Os03g0841700 – Prohibitin in Oryza sativa

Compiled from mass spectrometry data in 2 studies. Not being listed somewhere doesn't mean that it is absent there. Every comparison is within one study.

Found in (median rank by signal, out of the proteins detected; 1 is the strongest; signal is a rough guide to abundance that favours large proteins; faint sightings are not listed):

* seed: rank 1000 of 6000 (1 study)
* leaf: rank 1200 of 7700 (2 studies, 1100 to 1400)

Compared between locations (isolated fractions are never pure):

* seed vs leaf, in Oryza sativa: 1.6-fold higher (n=3)